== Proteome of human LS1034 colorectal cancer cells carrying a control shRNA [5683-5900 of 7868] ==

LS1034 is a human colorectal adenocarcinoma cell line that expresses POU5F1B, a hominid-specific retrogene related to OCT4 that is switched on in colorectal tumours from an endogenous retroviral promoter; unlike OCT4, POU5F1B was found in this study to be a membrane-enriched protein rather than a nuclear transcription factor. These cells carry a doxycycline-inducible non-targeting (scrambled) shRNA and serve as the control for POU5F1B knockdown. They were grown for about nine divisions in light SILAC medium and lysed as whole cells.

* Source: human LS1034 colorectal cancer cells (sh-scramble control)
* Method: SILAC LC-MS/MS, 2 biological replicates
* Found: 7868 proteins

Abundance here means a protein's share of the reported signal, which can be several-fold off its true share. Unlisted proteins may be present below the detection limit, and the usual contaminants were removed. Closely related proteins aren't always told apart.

5683. ANAPC10 Anaphase-promoting complex subunit 10 — 6.4 ppm
5684. ATP8A1 Phospholipid-transporting ATPase IA — 6.4 ppm
5685. METAP1D Methionine aminopeptidase 1D, mitochondrial — 6.3 ppm
5686. PTEN Phosphatidylinositol 3,4,5-trisphosphate 3-phosphatase and dual-specificity protein phosphatase PTEN — 6.3 ppm
5687. SHKBP1 SH3KBP1-binding protein 1 — 6.3 ppm
5688. ZMYND11 Zinc finger MYND domain-containing protein 11 — 6.3 ppm
5689. GPAT4 Glycerol-3-phosphate acyltransferase 4 — 6.3 ppm
5690. CACTIN Splicing factor Cactin — 6.3 ppm
5691. C15orf39 Uncharacterized protein C15orf39 — 6.3 ppm, found in 1 of 2
5692. YBEY Endoribonuclease YbeY — 6.3 ppm
5693. TMEM175 Endosomal/lysosomal proton channel TMEM175 — 6.3 ppm
5694. GLTP Glycolipid transfer protein — 6.3 ppm
5695. NME6 Nucleoside diphosphate kinase 6 — 6.3 ppm
5696. FBXW11 F-box/WD repeat-containing protein 11 — 6.3 ppm
5697. DUSP11 RNA/RNP complex-1-interacting phosphatase — 6.3 ppm
5698. DECR2 Peroxisomal 2,4-dienoyl-CoA reductase [(3E)-enoyl-CoA-producing] — 6.3 ppm
5699. SCAP Sterol regulatory element-binding protein cleavage-activating protein — 6.3 ppm
5700. GDE1 Glycerophosphodiester phosphodiesterase 1 — 6.3 ppm
5701. STIM2 Stromal interaction molecule 2 — 6.3 ppm
5702. PHLDA3 Pleckstrin homology-like domain family A member 3 — 6.3 ppm
5703. EIF2AK1 Eukaryotic translation initiation factor 2-alpha kinase 1 — 6.3 ppm
5704. ZFPL1 Zinc finger protein-like 1 — 6.3 ppm
5705. SLC23A2 Solute carrier family 23 member 2 — 6.2 ppm
5706. AFAP1 Actin filament-associated protein 1 — 6.2 ppm
5707. TAF5L TAF5-like RNA polymerase II p300/CBP-associated factor-associated factor 65 kDa subunit 5L — 6.2 ppm
5708. HMGN5 High mobility group nucleosome-binding domain-containing protein 5 — 6.2 ppm
5709. MFGE8 Lactadherin — 6.2 ppm
5710. DEPDC7 DEP domain-containing protein 7 — 6.2 ppm
5711. BRPF1 Peregrin — 6.2 ppm
5712. CALCOCO1 Calcium-binding and coiled-coil domain-containing protein 1 — 6.2 ppm
5713. DENND6A Protein DENND6A — 6.1 ppm
5714. DESI1 Desumoylating isopeptidase 1 — 6.1 ppm
5715. CFAP97 Cilia- and flagella-associated protein 97 — 6.1 ppm
5716. AFF4 AF4/FMR2 family member 4 — 6.1 ppm
5717. AFG2B ATPase family gene 2 protein homolog B — 6.1 ppm
5718. ELP5 Elongator complex protein 5 — 6.1 ppm
5719. H2AX/H2AC1 Histone H2AX — 6.1 ppm
5720. MAGED1 Melanoma-associated antigen D1 — 6.1 ppm
5721. CFAP36 Cilia- and flagella-associated protein 36 — 6.1 ppm
5722. DDX19B ATP-dependent RNA helicase DDX19B — 6.1 ppm
5723. MITD1 MIT domain-containing protein 1 — 6.1 ppm
5724. FABP6 Gastrotropin — 6.1 ppm
5725. ANGEL1 Protein angel homolog 1 — 6.1 ppm
5726. CHRAC1 Chromatin accessibility complex protein 1 — 6.1 ppm
5727. KLHL36 Kelch-like protein 36 — 6.1 ppm
5728. ORC6 Origin recognition complex subunit 6 — 6.1 ppm
5729. GPSM1 G-protein-signaling modulator 1 — 6.1 ppm
5730. TUBGCP6 Gamma-tubulin complex component 6 — 6.1 ppm
5731. HSP90AB4P Putative heat shock protein HSP 90-beta 4 — 6 ppm
5732. TTC14 Tetratricopeptide repeat protein 14 — 6 ppm
5733. ZFAND6 AN1-type zinc finger protein 6 — 6 ppm
5734. CCDC144A/CCDC144BP Coiled-coil domain-containing protein 144A — 6 ppm, found in 1 of 2
5735. AKT1S1 Proline-rich AKT1 substrate 1 — 6 ppm
5736. LZTS3 Leucine zipper putative tumor suppressor 3 — 6 ppm
5737. TNFRSF1B Tumor necrosis factor receptor superfamily member 1B — 6 ppm
5738. EEF1AKMT2 EEF1A lysine methyltransferase 2 — 6 ppm
5739. TRUB2 Pseudouridylate synthase TRUB2, mitochondrial — 6 ppm
5740. UGGT2 UDP-glucose:glycoprotein glucosyltransferase 2 — 6 ppm
5741. ATG13 Autophagy-related protein 13 — 6 ppm
5742. DAXX Death domain-associated protein 6 — 6 ppm
5743. BORCS6 BLOC-1-related complex subunit 6 — 6 ppm
5744. AGAP1 Arf-GAP with GTPase, ANK repeat and PH domain-containing protein 1 — 6 ppm
5745. SIRT1 NAD-dependent protein deacetylase sirtuin-1 — 6 ppm
5746. RGS3 Regulator of G-protein signaling 3 — 6 ppm
5747. DDA1 DET1- and DDB1-associated protein 1 — 6 ppm
5748. NEU3 Sialidase-3 — 6 ppm
5749. IFT27 Intraflagellar transport protein 27 homolog — 6 ppm
5750. SLC25A19 Mitochondrial thiamine pyrophosphate carrier — 6 ppm
5751. GEMIN8 Gem-associated protein 8 — 6 ppm
5752. TRAPPC6A Trafficking protein particle complex subunit 6A — 6 ppm
5753. TVP23C/TVP23B Golgi apparatus membrane protein TVP23 homolog C — 6 ppm
5754. MTMR12 Myotubularin-related protein 12 — 6 ppm
5755. SLC25A40 Mitochondrial glutathione transporter SLC25A40 — 5.9 ppm
5756. SETD7 Histone-lysine N-methyltransferase SETD7 — 5.9 ppm
5757. NTHL1 Endonuclease III-like protein 1 — 5.9 ppm
5758. ACYP1 Acylphosphatase-1 — 5.9 ppm
5759. F8A1 40-kDa huntingtin-associated protein — 5.9 ppm
5760. SEMA4C Semaphorin-4C — 5.9 ppm
5761. SGSH N-sulphoglucosamine sulphohydrolase — 5.9 ppm
5762. KLHL11 Kelch-like protein 11 — 5.9 ppm
5763. TIMM10B Mitochondrial import inner membrane translocase subunit Tim10 B — 5.9 ppm
5764. TXNRD3 Thioredoxin reductase 3 — 5.9 ppm
5765. SUMF1 Formylglycine-generating enzyme — 5.9 ppm
5766. HSD17B8 (3R)-3-hydroxyacyl-CoA dehydrogenase — 5.9 ppm
5767. TREX1 Three-prime repair exonuclease 1 — 5.9 ppm
5768. MGLL Monoglyceride lipase — 5.9 ppm
5769. DYM Dymeclin — 5.9 ppm
5770. SRSF4 Serine/arginine-rich splicing factor 4 — 5.9 ppm
5771. ZNF281 Zinc finger protein 281 — 5.9 ppm
5772. CMTM4 CKLF-like MARVEL transmembrane domain-containing protein 4 — 5.9 ppm
5773. STX2 Syntaxin-2 — 5.9 ppm
5774. DHRS2 Dehydrogenase/reductase SDR family member 2, mitochondrial — 5.9 ppm
5775. ASXL2 Putative Polycomb group protein ASXL2 — 5.9 ppm
5776. HMGXB4 HMG domain-containing protein 4 — 5.8 ppm
5777. C3orf33 Protein C3orf33 — 5.8 ppm
5778. AKAP10 A-kinase anchor protein 10, mitochondrial — 5.8 ppm
5779. TRMT13 tRNA:m(4)X modification enzyme TRM13 homolog — 5.8 ppm
5780. ADA Adenosine deaminase — 5.8 ppm
5781. MOB2 MOB kinase activator 2 — 5.8 ppm
5782. HYDIN Hydrocephalus-inducing protein homolog — 5.8 ppm
5783. TTC12 Tetratricopeptide repeat protein 12 — 5.8 ppm
5784. BLOC1S2 Biogenesis of lysosome-related organelles complex 1 subunit 2 — 5.8 ppm
5785. RPS19BP1 Active regulator of SIRT1 — 5.8 ppm
5786. FBXL8 F-box/LRR-repeat protein 8 — 5.8 ppm
5787. KLF4 Krueppel-like factor 4 — 5.8 ppm
5788. MYO9A Unconventional myosin-IXa — 5.8 ppm
5789. BEND3 BEN domain-containing protein 3 — 5.8 ppm
5790. MTRF1L Peptide chain release factor 1-like, mitochondrial — 5.8 ppm
5791. ZHX3 Zinc fingers and homeoboxes protein 3 — 5.8 ppm
5792. PPP1R11 E3 ubiquitin-protein ligase PPP1R11 — 5.8 ppm
5793. MED22 Mediator of RNA polymerase II transcription subunit 22 — 5.7 ppm
5794. NGRN Neugrin — 5.7 ppm
5795. IFT80/TRIM59 Intraflagellar transport protein 80 homolog — 5.7 ppm
5796. LRRK1 Leucine-rich repeat serine/threonine-protein kinase 1 — 5.7 ppm
5797. MAP3K7 Mitogen-activated protein kinase kinase kinase 7 — 5.7 ppm
5798. NDUFS6 NADH dehydrogenase [ubiquinone] iron-sulfur protein 6, mitochondrial — 5.7 ppm
5799. PPP1R1B Protein phosphatase 1 regulatory subunit 1B — 5.7 ppm
5800. RFX5 DNA-binding protein RFX5 — 5.7 ppm
5801. TBC1D14 TBC1 domain family member 14 — 5.7 ppm
5802. OAF Out at first protein homolog — 5.7 ppm
5803. THAP12 52 kDa repressor of the inhibitor of the protein kinase — 5.7 ppm
5804. XPR1 Solute carrier family 53 member 1 — 5.7 ppm
5805. MYZAP/POLR2M Myocardial zonula adherens protein — 5.7 ppm
5806. NR2F6 Nuclear receptor subfamily 2 group F member 6 — 5.7 ppm
5807. FBXW9 F-box/WD repeat-containing protein 9 — 5.7 ppm
5808. FITM2 Acyl-coenzyme A diphosphatase FITM2 — 5.7 ppm
5809. SIN3B Paired amphipathic helix protein Sin3b — 5.7 ppm
5810. WDR83 WD repeat domain-containing protein 83 — 5.7 ppm
5811. D2HGDH D-2-hydroxyglutarate dehydrogenase, mitochondrial — 5.6 ppm
5812. ABHD17B Alpha/beta hydrolase domain-containing protein 17B — 5.6 ppm
5813. NEK3 Serine/threonine-protein kinase Nek3 — 5.6 ppm
5814. WDR20 WD repeat-containing protein 20 — 5.6 ppm
5815. GTF2H4 General transcription factor IIH subunit 4 — 5.6 ppm
5816. UPF3A Regulator of nonsense transcripts 3A — 5.6 ppm
5817. MAB21L4 Protein mab-21-like 4 — 5.6 ppm
5818. RIOK1 Serine/threonine-protein kinase RIO1 — 5.6 ppm
5819. NUDT18 8-oxo-dGDP phosphatase NUDT18 — 5.6 ppm
5820. MYO10 Unconventional myosin-X — 5.6 ppm
5821. SEPTIN6 Septin-6 — 5.6 ppm
5822. SMARCD1 SWI/SNF-related matrix-associated actin-dependent regulator of chromatin subfamily D member 1 — 5.6 ppm
5823. BLOC1S3 Biogenesis of lysosome-related organelles complex 1 subunit 3 — 5.6 ppm
5824. MRS2 Magnesium transporter MRS2 homolog, mitochondrial — 5.6 ppm
5825. MT-CO3 Cytochrome c oxidase subunit 3 — 5.6 ppm
5826. PIK3CA Phosphatidylinositol 4,5-bisphosphate 3-kinase catalytic subunit alpha isoform — 5.6 ppm
5827. NOTCH2 Neurogenic locus notch homolog protein 2 — 5.6 ppm
5828. JRKL Jerky protein homolog-like — 5.6 ppm
5829. SLC25A46 Mitochondrial outer membrane protein SLC25A46 — 5.6 ppm
5830. CABIN1 Calcineurin-binding protein cabin-1 — 5.5 ppm
5831. AP3M2 AP-3 complex subunit mu-2 — 5.5 ppm
5832. MGAT4B Alpha-1,3-mannosyl-glycoprotein 4-beta-N-acetylglucosaminyltransferase B — 5.5 ppm
5833. ARRB2 Beta-arrestin-2 — 5.5 ppm
5834. C5orf24 UPF0461 protein C5orf24 — 5.5 ppm
5835. AKR1C1/AKR1C2 Aldo-keto reductase family 1 member C1 — 5.5 ppm
5836. USP22 Ubiquitin carboxyl-terminal hydrolase 22 — 5.5 ppm
5837. GNG4 Guanine nucleotide-binding protein G(I)/G(S)/G(O) subunit gamma-4 — 5.5 ppm
5838. PIP5K1A Phosphatidylinositol 4-phosphate 5-kinase type-1 alpha — 5.5 ppm
5839. PROX1 Prospero homeobox protein 1 — 5.5 ppm
5840. KYAT1 Kynurenine--oxoglutarate transaminase 1 — 5.5 ppm, found in 1 of 2
5841. CDAN1 Codanin-1 — 5.5 ppm
5842. SORBS2 Sorbin and SH3 domain-containing protein 2 — 5.5 ppm
5843. DCDC2 Doublecortin domain-containing protein 2 — 5.5 ppm
5844. C1orf50 Uncharacterized protein C1orf50 — 5.5 ppm
5845. ULK3 Serine/threonine-protein kinase ULK3 — 5.5 ppm
5846. TMEM160 Transmembrane protein 160 — 5.5 ppm
5847. HDAC4 Histone deacetylase 4 — 5.5 ppm
5848. STX10 Syntaxin-10 — 5.5 ppm
5849. MDP1 Magnesium-dependent phosphatase 1 — 5.5 ppm
5850. ESPL1 Separin — 5.5 ppm
5851. BRAF Serine/threonine-protein kinase B-raf — 5.5 ppm
5852. PHACTR2 Phosphatase and actin regulator 2 — 5.5 ppm
5853. CNTN1 Contactin-1 — 5.5 ppm
5854. ZFYVE26 Zinc finger FYVE domain-containing protein 26 — 5.4 ppm
5855. RECQL5 ATP-dependent DNA helicase Q5 — 5.4 ppm
5856. JADE2 E3 ubiquitin-protein ligase Jade-2 — 5.4 ppm
5857. INPP5A Inositol polyphosphate-5-phosphatase A — 5.4 ppm
5858. BIRC2 Baculoviral IAP repeat-containing protein 2 — 5.4 ppm
5859. B4GALT3 Beta-1,4-galactosyltransferase 3 — 5.4 ppm
5860. MTFR1 Mitochondrial fission regulator 1 — 5.4 ppm
5861. DDHD2 Triacylglycerol hydrolase DDHD2 — 5.4 ppm
5862. MRTFA Myocardin-related transcription factor A — 5.4 ppm
5863. EMC9 ER membrane protein complex subunit 9 — 5.4 ppm
5864. PHACTR4 Phosphatase and actin regulator 4 — 5.4 ppm
5865. AHNAK2 Protein AHNAK2 — 5.4 ppm
5866. ARHGAP11A Rho GTPase-activating protein 11A — 5.4 ppm
5867. PITPNM1 Membrane-associated phosphatidylinositol transfer protein 1 — 5.4 ppm
5868. SZT2 KICSTOR complex protein SZT2 — 5.4 ppm
5869. KLHL42 Kelch-like protein 42 — 5.4 ppm
5870. TNKS Poly [ADP-ribose] polymerase tankyrase-1 — 5.4 ppm
5871. RAB4B Ras-related protein Rab-4B — 5.4 ppm
5872. SCLT1 Sodium channel and clathrin linker 1 — 5.4 ppm
5873. RGL3 Ral guanine nucleotide dissociation stimulator-like 3 — 5.3 ppm
5874. ANKRD11 Ankyrin repeat domain-containing protein 11 — 5.3 ppm
5875. SPRY2 Protein sprouty homolog 2 — 5.3 ppm
5876. MLLT6 Protein AF-17 — 5.3 ppm
5877. VEZF1 Vascular endothelial zinc finger 1 — 5.3 ppm
5878. DACH1 Dachshund homolog 1 — 5.3 ppm
5879. VIM Vimentin — 5.3 ppm
5880. GGCX Vitamin K-dependent gamma-carboxylase — 5.3 ppm
5881. SIRT2 NAD-dependent protein deacetylase sirtuin-2 — 5.3 ppm
5882. FNIP1 Folliculin-interacting protein 1 — 5.3 ppm
5883. TMEM161B Transmembrane protein 161B — 5.3 ppm
5884. PLXNB1 Plexin-B1 — 5.3 ppm
5885. CLK1 Dual specificity protein kinase CLK1 — 5.3 ppm
5886. FAM234B Protein FAM234B — 5.3 ppm
5887. CEP135 Centrosomal protein of 135 kDa — 5.3 ppm
5888. RPP14 Ribonuclease P protein subunit p14 — 5.3 ppm
5889. MTUS1 Microtubule-associated tumor suppressor 1 — 5.3 ppm
5890. DHX34 Probable ATP-dependent RNA helicase DHX34 — 5.3 ppm
5891. GBA2 Non-lysosomal glucosylceramidase — 5.3 ppm
5892. TMEM259 Membralin — 5.3 ppm
5893. TSSC4 U5 small nuclear ribonucleoprotein TSSC4 — 5.3 ppm
5894. FZD6 Frizzled-6 — 5.2 ppm
5895. TMEM147 BOS complex subunit TMEM147 — 5.2 ppm
5896. RILPL1 RILP-like protein 1 — 5.2 ppm
5897. TYK2 Non-receptor tyrosine-protein kinase TYK2 — 5.2 ppm
5898. BICD1 Protein bicaudal D homolog 1 — 5.2 ppm
5899. DOT1L Histone-lysine N-methyltransferase, H3 lysine-79 specific — 5.2 ppm
5900. TRIM27 Zinc finger protein RFP — 5.2 ppm